## Homo sapiens DNAJC21 – DnaJ homolog subfamily C member 21 [Q5F1R6] (entries 1 to 182 of 365)

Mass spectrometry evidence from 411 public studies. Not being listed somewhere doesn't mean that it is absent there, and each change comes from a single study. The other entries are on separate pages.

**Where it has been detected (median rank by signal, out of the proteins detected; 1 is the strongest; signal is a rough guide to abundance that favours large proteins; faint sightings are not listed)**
hESC-derived organoids | no. 780 of 7200 (1 study)
soleus muscle | no. 1300 of 5800 (1 study)
cultured breast cell line | no. 1700 of 6900 (1 study)
JJN-3 cells | no. 2000 of 8400 (1 study)
OCI-Ly1 cells | no. 2100 of 7900 (1 study)
SiHa cells (Homo sapiens with Human papillomavirus type 16) | no. 1600 of 3900 (1 study)
LM3 cells | no. 1900 of 5300 (1 study)
BT-20 cells | no. 2100 of 6000 (2 studies, 1600 to 2600)
VL-17A cells | no. 2100 of 6100 (1 study)
cardiac organoids | no. 2300 of 6600 (1 study)
GSC456 glioblastoma stem cells | no. 2300 of 7000 (1 study)
AMO-1 cells | no. 1800 of 3900 (2 studies, 1400 to 2200)
LS180 cells | no. 3000 of 11000 (1 study)
NALM-6 cells | no. 2600 of 8100 (1 study)
BT-549 cells | no. 2500 of 7500 (1 study)
Patu-T cells | no. 1500 of 2800 (1 study)
HFFF-TERT fibroblasts (Homo sapiens with human cytomegalovirus) | no. 2500 of 7300 (1 study)
AML cells | no. 2400 of 6200 (2 studies, 1600 to 3100)
THP-1 cells (Homo sapiens with Semliki Forest virus) | no. 2100 of 4900 (1 study)
urothelial tumoroids | no. 1900 of 3800 (1 study)
KBM-7 cells | no. 2700 of 7500 (1 study)
cervical squamous cell carcinoma cells | no. 2500 of 6300 (1 study)
H460 cells | no. 2500 of 6500 (1 study)
HUVEC-CS cells | no. 2400 of 5900 (1 study)
HEK293A cells | no. 2100 of 4400 (1 study)
T-REx-293 cells | no. 2700 of 7100 (2 studies, 2300 to 3000)
K029A cells | no. 2600 of 6600 (1 study)
MCF7 and T47D cells | no. 2800 of 7400 (1 study)
1321N1 cells | no. 3400 of 11000 (1 study)
22Rv1 cells | no. 2600 of 6000 (3 studies, 1500 to 3700)
iPSC-derived cardiomyocytes | no. 3100 of 8600 (2 studies, 1700 to 4500)
RC-K8 cells | no. 3000 of 7800 (1 study)
293T cells | no. 2900 of 7600 (1 study)
293T cells (Homo sapiens with Severe acute respiratory syndrome coronavirus 2) | no. 2900 of 7600 (1 study)
skin fibroblasts | no. 2600 of 5700 (3 studies, 1400 to 3600)
BeWo b30 cells | no. 2200 of 4000 (1 study)
dental pulp stem cells | no. 2300 of 4400 (1 study)
TEX cells | no. 2900 of 6800 (1 study)
Huh7 cells (Homo sapiens with Severe acute respiratory syndrome coronavirus 2) | no. 3100 of 7600 (1 study)
Flp-In 293 cells | no. 3100 of 7700 (1 study)
Hs 578T cells | no. 2700 of 5600 (2 studies, 1700 to 3700)
SNU-C5 cells | no. 3200 of 8000 (1 study)
Huh7 cells | no. 3200 of 7900 (6 studies, 2200 to 3400)
SNU-C5 cells (Homo sapiens with Escherichia coli) | no. 3500 of 9100 (1 study)
KMS-34 cells | no. 2500 of 4700 (1 study)
U2OS cells | no. 3100 of 7400 (9 studies, middle half 2900 to 3500)
OCI cells | no. 2000 of 2900 (1 study)
exocrine pancreas | no. 3000 of 6700 (1 study)
lymphoma cell lines | no. 3500 of 9100 (1 study)
U937 cells | no. 3100 of 6800 (2 studies, 2400 to 3800)
monocyte-derived mature dendritic cells | no. 2300 of 3900 (1 study)
T cells | no. 2400 of 4200 (2 studies, 2200 to 2700)
BT40 cells | no. 2600 of 4600 (1 study)
TIG-3 cells | no. 3100 of 6700 (1 study)
ERα-CALUX cells | no. 2600 of 4700 (1 study)
OCI-AML3 cells | no. 2500 of 4300 (3 studies, 1500 to 3100)
A375 cells | no. 3300 of 7400 (4 studies, 1800 to 5100)
HaCaT cells (Homo sapiens with Human alphaherpesvirus 1) | no. 3100 of 6600 (1 study)
QBI-293 cells | no. 3200 of 7000 (1 study)
K562 cells | no. 3100 of 6500 (18 studies, middle half 2800 to 3500)
SEM cells | no. 3500 of 8100 (1 study)
Flp-In T-REx 293 cells | no. 3500 of 8300 (1 study)
Huh7 cells (Homo sapiens with MERS coronavirus) | no. 3200 of 6900 (1 study)
HFFF-TERT fibroblasts (Homo sapiens with Human betaherpesvirus 5) | no. 3400 of 7800 (1 study)
HPAC cells | no. 3100 of 6100 (1 study)
brain microvascular endothelial cells | no. 3200 of 6500 (2 studies, 3000 to 3300)
1BR3-hTERT cells | no. 3400 of 7400 (1 study)
MRC-5 cells (Homo sapiens with Simian adenovirus Y25 with Severe acute respiratory syndrome coronavirus 2) | no. 3100 of 5900 (1 study)
HAP1 cells | no. 3400 of 7200 (8 studies, middle half 2700 to 4200)
skin | no. 2900 of 5200 (1 study)
A375R cells | no. 3000 of 5600 (1 study)
OVCAR-8 cells | no. 3100 of 6000 (1 study)
LP-1 cells | no. 3600 of 8100 (1 study)
left ventricle | no. 3300 of 6700 (2 studies, 2700 to 3900)
HEK293 Flp-In cells | no. 3700 of 8400 (1 study)
HEK293 cells | no. 3400 of 7100 (31 studies, middle half 2700 to 4000)
renal proximal tubular epithelial cells (Homo sapiens with BK polyomavirus) | no. 3500 of 7500 (1 study)
HK-2 cells (Homo sapiens with Severe acute respiratory syndrome coronavirus 2) | no. 2700 of 4300 (1 study)
naive pluripotent stem cells | no. 2700 of 4300 (1 study)
LX-2 cells | no. 3500 of 7300 (2 studies, 3300 to 3700)
SaOS-2 cells | no. 3400 of 7000 (1 study)
luminal progenitor cells | no. 3100 of 5800 (1 study)
NCI-H1568 cells | no. 3500 of 7200 (1 study)
PLB-985 cells | no. 3200 of 5900 (1 study)
Huh7 cells (Homo sapiens with SARS coronavirus) | no. 3300 of 6500 (1 study)
HL-60 cells | no. 3100 of 5600 (2 studies, 3000 to 3200)
VCaP cells | no. 3500 of 7100 (1 study)
U1 cells (Homo sapiens with Human immunodeficiency virus 1) | no. 3300 of 6400 (1 study)
renal proximal tubular epithelial cells | no. 3600 of 7500 (1 study)
Kasumi-1 cells | no. 2800 of 4500 (3 studies, 2800 to 3800)
trophoblast stem cells | no. 2800 of 4400 (1 study)
MRC-5 cells | no. 3200 of 5900 (1 study)
HT-29 cells | no. 4000 of 9100 (3 studies, 2400 to 4100)
germinal vesicle oocytes | no. 3300 of 6000 (1 study)
2-cell embryo | no. 3300 of 6100 (1 study)
MDA-MB-468 cells | no. 3500 of 6700 (3 studies, 2900 to 3800)
OPM-2 cells | no. 3800 of 8100 (1 study)
HEK293T cells | no. 3600 of 7000 (22 studies, middle half 2800 to 4100)
embryoid bodies | no. 3600 of 7200 (1 study)
Ishikawa cells | no. 3500 of 6800 (1 study)
D283 Med cells | no. 4200 of 9600 (1 study)
mammary xenograft tumor (Homo sapiens with Mus musculus) | no. 3900 of 8100 (1 study)
Caco-2 cells (Homo sapiens with Severe acute respiratory syndrome coronavirus 2) | no. 3400 of 6300 (2 studies, 3100 to 3700)
SK-OV-3 cells | no. 2700 of 3900 (1 study)
colon cancer cells | no. 3400 of 6100 (1 study)
Caco-2 cells | no. 3600 of 7100 (2 studies, 3600 to 3700)
KM12L4a cells | no. 3200 of 5600 (1 study)
dermal microvascular endothelial cells | no. 3500 of 6700 (2 studies, 3300 to 3800)
fibroblasts (Homo sapiens with Murine respirovirus) | no. 3700 of 7300 (1 study)
mesenchymal stem cells | no. 3800 of 7500 (1 study)
MV4-11 cells | no. 3500 of 6300 (6 studies, 1600 to 4600)
MM.1S cells | no. 3500 of 6400 (6 studies, 2300 to 4400)
HFFF2 cells | no. 3600 of 6700 (1 study)
THP-1 cells | no. 3400 of 6100 (6 studies, 2200 to 4200)
fibroblasts | no. 3700 of 7000 (4 studies, 3200 to 5100)
OECM-1 cells | no. 3600 of 6700 (1 study)
cancer cell lines | no. 3700 of 7300 (1 study)
RPE-1 cells | no. 3000 of 4600 (1 study)
iPSC-derived macrophages | no. 4200 of 9100 (1 study)
KM12 cells | no. 3300 of 5500 (2 studies, 2600 to 4000)
GP2d cells | no. 3500 of 6200 (1 study)
Ramos cells | no. 3600 of 6600 (3 studies, 2800 to 3900)
EGI-1 cells | no. 3400 of 5800 (1 study)
bone marrow mesenchymal stromal cells | no. 3400 of 5800 (1 study)
bone marrow mesenchymal stem cells | no. 3800 of 7100 (1 study)
cholangiocytes | no. 3900 of 7500 (1 study)
glioblastoma cells | no. 4200 of 8700 (2 studies, 3800 to 4600)
embryonic stem cells | no. 4100 of 8100 (4 studies, 3100 to 5300)
SW620 cells | no. 3700 of 6800 (3 studies, 3500 to 4700)
neural progenitor cells | no. 3900 of 7500 (2 studies, 3600 to 4200)
NB4 cells | no. 3500 of 6000 (1 study)
Jurkat cells | no. 3700 of 6700 (12 studies, middle half 2200 to 4400)
iPSC-derived microglia | no. 3700 of 6500 (1 study)
NCI-H929 cells | no. 4200 of 8500 (1 study)
neural stem cells | no. 4200 of 8400 (2 studies, 4100 to 4200)
urothelial cells | no. 4000 of 7500 (1 study)
skeletal muscle | no. 3300 of 5100 (1 study)
urothelial cells (Homo sapiens with BK polyomavirus) | no. 4000 of 7500 (1 study)
SKOV3-IP1 cells | no. 3700 of 6300 (1 study)
thoracic aorta | no. 3800 of 6800 (1 study)
Calu-3 cells (Homo sapiens with Severe acute respiratory syndrome coronavirus 2) | no. 4000 of 7400 (3 studies, 3900 to 5300)
pleura | no. 3400 of 5500 (1 study)
kidney tubular epithelial cells | no. 4400 of 9200 (1 study)
DLD-1 cells | no. 4400 of 8900 (3 studies, 2300 to 5000)
AsPC-1 cells | no. 3800 of 6700 (1 study)
foreskin fibroblasts | no. 4000 of 7200 (1 study)
KG-1a cells | no. 3600 of 6000 (1 study)
PL-21 cells | no. 3500 of 5700 (1 study)
GAMG cells | no. 3900 of 7000 (2 studies, 3800 to 4000)
PANC-1 cells | no. 4200 of 7800 (3 studies, 3400 to 4600)
RKO cells | no. 4000 of 7100 (4 studies, 3200 to 4500)
SUM159PT cells | no. 3500 of 5600 (4 studies, 1600 to 3900)
MDA-MB-231 cells | no. 3700 of 6100 (12 studies, middle half 2600 to 4300)
A431 cells | no. 4200 of 7900 (1 study)
MIA PaCa-2 cells | no. 4000 of 7000 (1 study)
CD4+ T cells | no. 4200 of 7700 (2 studies, 3300 to 5100)
melanoma cells | no. 4100 of 7400 (1 study)
HCT116 cells | no. 4000 of 7200 (13 studies, middle half 3600 to 4400)
KCNR cells | no. 4500 of 8700 (1 study)
induced pluripotent stem cells | no. 4200 of 7800 (8 studies, middle half 3600 to 4700)
Calu-3 cells | no. 4100 of 7400 (1 study)
AC16 cells | no. 3900 of 6500 (2 studies, 3800 to 4000)
keratinocytes | no. 3400 of 4900 (1 study)
T-ALL cells | no. 4200 of 7500 (1 study)
BT-474 cells | no. 3800 of 6100 (3 studies)
MD55A3 cells | no. 4200 of 7700 (1 study)
NCI-H1975 cells | no. 4300 of 7900 (1 study)
RCC4 cells | no. 3900 of 6300 (1 study)
DU145 cells | no. 3800 of 6000 (1 study)
hTERT RPE-1 cells | no. 4300 of 7800 (2 studies, 3900 to 4700)
OCI-AML2 cells | no. 3800 of 6100 (1 study)
MOLM-13 cells | no. 4300 of 7600 (2 studies, 4000 to 4500)
bone marrow plasma cells | no. 3800 of 5900 (1 study)
prostate cancer cells | no. 4800 of 9600 (1 study)
T47D cells | no. 3900 of 6400 (2 studies, 3200 to 4700)
A549-hACE2 cells (Homo sapiens with Severe acute respiratory syndrome coronavirus 2) | no. 4000 of 6700 (1 study)
dermal fibroblasts | no. 3900 of 6100 (4 studies, 2200 to 4700)
MOLT-4 cells | no. 3700 of 5600 (2 studies, 3400 to 4000)
SW480 cells | no. 4400 of 7900 (1 study)
A549-ACE2 cells (Homo sapiens with Severe acute respiratory syndrome coronavirus 2) | no. 3900 of 6300 (1 study)
A549-hACE2 cells | no. 4100 of 6700 (1 study)
trophectoderm-like cells | no. 4600 of 8600 (1 study)